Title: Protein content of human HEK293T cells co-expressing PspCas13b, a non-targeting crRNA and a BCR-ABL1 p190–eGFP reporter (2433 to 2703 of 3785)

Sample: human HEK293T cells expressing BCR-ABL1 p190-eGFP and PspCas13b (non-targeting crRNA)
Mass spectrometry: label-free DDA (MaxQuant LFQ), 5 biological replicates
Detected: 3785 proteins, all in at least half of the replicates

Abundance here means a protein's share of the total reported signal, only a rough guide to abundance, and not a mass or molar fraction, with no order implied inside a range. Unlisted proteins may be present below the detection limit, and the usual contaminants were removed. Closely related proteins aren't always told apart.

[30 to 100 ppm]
Gene	Name
AAR2	Protein AAR2 homolog
AARS2	Alanine--tRNA ligase, mitochondrial
ABCB7	Iron-sulfur clusters transporter ABCB7, mitochondrial
ABCC4	ATP-binding cassette sub-family C member 4
ACACA	Acetyl-CoA carboxylase 1
ACOT9	Acyl-coenzyme A thioesterase 9, mitochondrial
ACSL4	Long-chain-fatty-acid--CoA ligase 4
AFDN	Afadin
AGO2	Protein argonaute-2
AGTRAP	Type-1 angiotensin II receptor-associated protein
AHCTF1	Protein ELYS
ALDH4A1	Delta-1-pyrroline-5-carboxylate dehydrogenase, mitochondrial
ALG10/ALG10B	Dol-P-Glc:Glc(2)Man(9)GlcNAc(2)-PP-Dol alpha-1,2-glucosyltransferase
ALG5	Dolichyl-phosphate beta-glucosyltransferase
ALG8	Dolichyl pyrophosphate Glc1Man9GlcNAc2 alpha-1,3-glucosyltransferase
AMPD2	AMP deaminase 2
ANKRD28	Serine/threonine-protein phosphatase 6 regulatory ankyrin repeat subunit A
AP3S1	AP-3 complex subunit sigma-1
AQR	RNA helicase aquarius
ARFIP2	Arfaptin-2
ARIH1	E3 ubiquitin-protein ligase ARIH1
ARIH2	E3 ubiquitin-protein ligase ARIH2
ARL2BP	ADP-ribosylation factor-like protein 2-binding protein
ASF1B	Histone chaperone ASF1B
ATAD1	Outer mitochondrial transmembrane helix translocase
ATP6V1D	V-type proton ATPase subunit D
ATXN2	Ataxin-2
B2M	Beta-2-microglobulin
BCL2L13	Bcl-2-like protein 13
BCS1L	Mitochondrial chaperone BCS1
BNIP1	Vesicle transport protein SEC20
BPHL	Serine hydrolase BPHL
BRAT1	Integrator complex assembly factor BRAT1
C15orf40	UPF0235 protein C15orf40
CALD1	Caldesmon
CASK	Peripheral plasma membrane protein CASK
CASP2	Caspase-2
CASP3	Caspase-3
CCDC51	Mitochondrial potassium channel
CDC27	Cell division cycle protein 27 homolog
CDC42EP1	Cdc42 effector protein 1
CDIPT	CDP-diacylglycerol--inositol 3-phosphatidyltransferase
CHAF1B	Chromatin assembly factor 1 subunit B
CHD1	Chromodomain-helicase-DNA-binding protein 1
CHMP2B	Charged multivesicular body protein 2b
CHRAC1	Chromatin accessibility complex protein 1
CMTR1	Cap-specific mRNA (nucleoside-2'-O-)-methyltransferase 1
CNOT2	CCR4-NOT transcription complex subunit 2
COIL	Coilin
COMMD3-BMI1	Polycomb complex protein BMI-1
COMMD4	COMM domain-containing protein 4
COPS7A	COP9 signalosome complex subunit 7a
COQ8A	Atypical kinase COQ8A, mitochondrial
COQ9	Ubiquinone biosynthesis protein COQ9, mitochondrial
CPSF2	Cleavage and polyadenylation specificity factor subunit 2
CRTAP	Cartilage-associated protein
CRYZL1	Quinone oxidoreductase-like protein 1
CTCF	Transcriptional repressor CTCF
CTSB	Cathepsin B
CTSC	Dipeptidyl peptidase 1
CWC22	Pre-mRNA-splicing factor CWC22 homolog
CYFIP2	Cytoplasmic FMR1-interacting protein 2
DBT	Lipoamide acyltransferase component of branched-chain alpha-keto acid dehydrogenase complex, mitochondrial
DCAF16	DDB1- and CUL4-associated factor 16
DCTN4	Dynactin subunit 4
DDAH1	N(G),N(G)-dimethylarginine dimethylaminohydrolase 1
DDX24	ATP-dependent RNA helicase DDX24
DDX56	Probable ATP-dependent RNA helicase DDX56
DHX29	ATP-dependent RNA helicase DHX29
DHX38	Pre-mRNA-splicing factor ATP-dependent RNA helicase PRP16
DIS3L2	DIS3-like exonuclease 2
DNAJC3	DnaJ homolog subfamily C member 3
DUSP12	Dual specificity protein phosphatase 12
EMC10	ER membrane protein complex subunit 10
EMC3	ER membrane protein complex subunit 3
EPPK1	Epiplakin
EPS15L1	Epidermal growth factor receptor substrate 15-like 1
ERGIC1	Endoplasmic reticulum-Golgi intermediate compartment protein 1
ETFDH	Electron transfer flavoprotein-ubiquinone oxidoreductase, mitochondrial
EXOC7	Exocyst complex component 7
FAH	Fumarylacetoacetase
FAM3C	Protein FAM3C
FASTKD2	FAST kinase domain-containing protein 2, mitochondrial
FCF1	rRNA-processing protein FCF1 homolog
FDFT1	Squalene synthase
FLOT2	Flotillin-2
GAA	Lysosomal alpha-glucosidase
GBE1	1,4-alpha-glucan-branching enzyme
GBF1	Golgi-specific brefeldin A-resistance guanine nucleotide exchange factor 1
GCAT	2-amino-3-ketobutyrate coenzyme A ligase, mitochondrial
GLG1	Golgi apparatus protein 1
GMNN	Geminin
GMPPA	Mannose-1-phosphate guanylyltransferase regulatory subunit alpha
GNL2	Nucleolar GTP-binding protein 2
GNS	N-acetylglucosamine-6-sulfatase
GOLPH3L	Golgi phosphoprotein 3-like
GPAA1	GPI-anchor transamidase component GPAA1
GPHN	Gephyrin
GSTZ1	Maleylacetoacetate isomerase
GTF3C3	General transcription factor 3C polypeptide 3
HACL1	2-hydroxyacyl-CoA lyase 1
HAGH	Hydroxyacylglutathione hydrolase, mitochondrial
HMG20A	High mobility group protein 20A
HMGA2	High mobility group protein HMGI-C
IBA57	Iron-sulfur cluster assembly factor IBA57, mitochondrial
IGF2BP2	Insulin-like growth factor 2 mRNA-binding protein 2
IKBIP	Inhibitor of nuclear factor kappa-B kinase-interacting protein
INTS14	Integrator complex subunit 14
IVD	Isovaleryl-CoA dehydrogenase, mitochondrial
L2HGDH	L-2-hydroxyglutarate dehydrogenase, mitochondrial
LACTB2	Endoribonuclease LACTB2
LARP7	La-related protein 7
LIN7C/LIN7A	Protein lin-7 homolog C
LLGL1	Lethal(2) giant larvae protein homolog 1
LMAN2L	VIP36-like protein
LZTFL1	Leucine zipper transcription factor-like protein 1
MAGT1	Dolichyl-diphosphooligosaccharide--protein glycosyltransferase subunit MAGT1
MAK16	Protein MAK16 homolog
ME1	NADP-dependent malic enzyme
MGME1	Mitochondrial genome maintenance exonuclease 1
MMTAG2	Multiple myeloma tumor-associated protein 2
MPG	DNA-3-methyladenine glycosylase
MRE11	Double-strand break repair protein MRE11
MRPL10	Large ribosomal subunit protein uL10m
MRPL22	Large ribosomal subunit protein uL22m
MRPL28	Large ribosomal subunit protein bL28m
MRPL38	Large ribosomal subunit protein mL38
MRPL43	Large ribosomal subunit protein mL43
MRPL50	Large ribosomal subunit protein mL50
MRPL53	Large ribosomal subunit protein mL53
MRPL54	Large ribosomal subunit protein mL54
MRPS21	Small ribosomal subunit protein bS21m
MRPS24	Small ribosomal subunit protein uS3m
MRPS33	Small ribosomal subunit protein mS33
MRRF	Ribosome-recycling factor, mitochondrial
MSMO1	Methylsterol monooxygenase 1
MTCH1	Mitochondrial carrier homolog 1
MTFP1	Mitochondrial fission process protein 1
MYCBP2	E3 ubiquitin-protein ligase MYCBP2
NAA20	N-alpha-acetyltransferase 20
NARS2	Asparaginyl-tRNA synthetase
NCDN	Neurochondrin
NDUFB6	NADH dehydrogenase [ubiquinone] 1 beta subcomplex subunit 6
NELFA	Negative elongation factor A
NFS1	Cysteine desulfurase
NFU1	NFU1 iron-sulfur cluster scaffold homolog, mitochondrial
NISCH	Nischarin
NLE1	Notchless protein homolog 1
NOM1	Nucleolar MIF4G domain-containing protein 1
NOP9	Nucleolar protein 9
NSA2	Ribosome biogenesis protein NSA2 homolog
NUBP1	Cytosolic Fe-S cluster assembly factor NUBP1
NUDCD1	NudC domain-containing protein 1
NUDT11/NUDT10	Diphosphoinositol polyphosphate phosphohydrolase 3-beta
NUDT16L1	Tudor-interacting repair regulator protein
NUDT19	Acyl-coenzyme A diphosphatase NUDT19
NUP188	Nucleoporin NUP188
NXN	Nucleoredoxin
OGFR	Opioid growth factor receptor
ORC5	Origin recognition complex subunit 5
OSBPL8	Oxysterol-binding protein-related protein 8
OSGEP	tRNA N6-adenosine threonylcarbamoyltransferase
OTUD7B	OTU domain-containing protein 7B
P4HA2	Prolyl 4-hydroxylase subunit alpha-2
PAWR	PRKC apoptosis WT1 regulator protein
PBRM1	Protein polybromo-1
PCM1	Pericentriolar material 1 protein
PCYOX1	Prenylcysteine oxidase 1
PCYT1A	Choline-phosphate cytidylyltransferase A
PDCD2L	Programmed cell death protein 2-like
PDXDC1	Pyridoxal-dependent decarboxylase domain-containing protein 1
PHC2	Polyhomeotic-like protein 2
PHKG2	Phosphorylase b kinase gamma catalytic chain, liver/testis isoform
PIP4K2C	Phosphatidylinositol 5-phosphate 4-kinase type-2 gamma
PLOD1	Procollagen-lysine,2-oxoglutarate 5-dioxygenase 1
PLOD2	Procollagen-lysine,2-oxoglutarate 5-dioxygenase 2
PLOD3	Multifunctional procollagen lysine hydroxylase and glycosyltransferase LH3
PMVK	Phosphomevalonate kinase
POGLUT3	Protein O-glucosyltransferase 3
POLR2D	DNA-directed RNA polymerase II subunit RPB4
PPP2R5D	Serine/threonine-protein phosphatase 2A 56 kDa regulatory subunit delta isoform
PPWD1	Peptidylprolyl isomerase domain and WD repeat-containing protein 1
PREPL	Prolyl endopeptidase-like
PRKCI	Protein kinase C iota type
PRPF38B	Pre-mRNA-splicing factor 38B
PRPSAP1	Phosphoribosyl pyrophosphate synthase-associated protein 1
PSAP	Prosaposin
PYM1	Partner of Y14 and mago
QTRT1	Queuine tRNA-ribosyltransferase catalytic subunit 1
RAB4A	Ras-related protein Rab-4A
RAD18	E3 ubiquitin-protein ligase RAD18
RBFOX2	RNA binding protein fox-1 homolog 2
RBM6	RNA-binding protein 6
REXO4	RNA exonuclease 4
RIMOC1	RAB7A-interacting MON1-CCZ1 complex subunit 1
RNF114	E3 ubiquitin-protein ligase RNF114
RRAGA/RRAGB	Ras-related GTP-binding protein A
RRP8	Ribosomal RNA-processing protein 8
SAP30BP	SAP30-binding protein
SARS2	Serine--tRNA ligase, mitochondrial
SCLY	Selenocysteine lyase
SCO1	Protein SCO1 homolog, mitochondrial
SCO2	Protein SCO2 homolog, mitochondrial
SCYL1	N-terminal kinase-like protein
SDHD	Succinate dehydrogenase [ubiquinone] cytochrome b small subunit, mitochondrial
SEC24C	Protein transport protein Sec24C
SEC62	Translocation protein SEC62
SEPTIN8	Septin-8
SESN2	Sestrin-2
SETD3	Actin-histidine N-methyltransferase
SH3PXD2B	SH3 and PX domain-containing protein 2B
SIN3A	Paired amphipathic helix protein Sin3a
SLC7A1	High affinity cationic amino acid transporter 1
SLX9	Ribosome biogenesis protein SLX9 homolog
SMAD5/SMAD1	Mothers against decapentaplegic homolog 5
SMARCAD1	SWI/SNF-related matrix-associated actin-dependent regulator of chromatin subfamily A containing DEAD/H box 1
SMARCE1	SWI/SNF-related matrix-associated actin-dependent regulator of chromatin subfamily E member 1
SNX1	Sorting nexin-1
STAM	Signal transducing adapter molecule 1
STAMBP	STAM-binding protein
STRN	Striatin
STRN4	Striatin-4
SUMF2	Inactive C-alpha-formylglycine-generating enzyme 2
TAMM41	Phosphatidate cytidylyltransferase, mitochondrial
TBC1D13	TBC1 domain family member 13
TBC1D15	TBC1 domain family member 15
TBC1D4	TBC1 domain family member 4
TBL1XR1	F-box-like/WD repeat-containing protein TBL1XR1
TBL2	Transducin beta-like protein 2
TELO2	Telomere length regulation protein TEL2 homolog
TES	Testin
THEM6	Protein THEM6
THOC5	THO complex subunit 5
TIA1	TIA1 cytotoxic granule associated RNA binding protein
TIMELESS	Protein timeless homolog
TIMM29	Mitochondrial import inner membrane translocase subunit Tim29
TKFC	Triokinase/FMN cyclase
TLK2	Serine/threonine-protein kinase tousled-like 2
TMED4	Transmembrane emp24 domain-containing protein 4
TMEM11	Transmembrane protein 11, mitochondrial
TMX2	Thioredoxin-related transmembrane protein 2
TNPO2	Transportin-2
TOLLIP	Toll-interacting protein
TP53BP1	TP53-binding protein 1
TP53RK	EKC/KEOPS complex subunit TP53RK
TPRKB	EKC/KEOPS complex subunit TPRKB
TPX2	Targeting protein for Xklp2
TRAPPC4	Trafficking protein particle complex subunit 4
TRIP6	Thyroid receptor-interacting protein 6
TXLNG	Gamma-taxilin
TXNL4A	Thioredoxin-like protein 4A
UBE4A	Ubiquitin conjugation factor E4 A
UBL4A	Ubiquitin-like protein 4A
UBQLN4	Ubiquilin-4
UFD1	Ubiquitin recognition factor in ER-associated degradation protein 1
UNC119B	Protein unc-119 homolog B
UQCC2	Ubiquinol-cytochrome c reductase complex assembly factor 2
URB2	Unhealthy ribosome biogenesis protein 2 homolog
UTP20	Small subunit processome component 20 homolog
VPS45	Vacuolar protein sorting-associated protein 45
WBP2	WW domain-binding protein 2
WDR44	WD repeat-containing protein 44
WDR48	WD repeat-containing protein 48
WDR70	WD repeat-containing protein 70
XPNPEP3	Xaa-Pro aminopeptidase 3
XRCC1	DNA repair protein XRCC1
YLPM1	YLP motif-containing protein 1
YTHDC1	YTH domain-containing protein 1
ZC3H11A	Zinc finger CCCH domain-containing protein 11A
ZMAT2	Zinc finger matrin-type protein 2
ZNF428	Zinc finger protein 428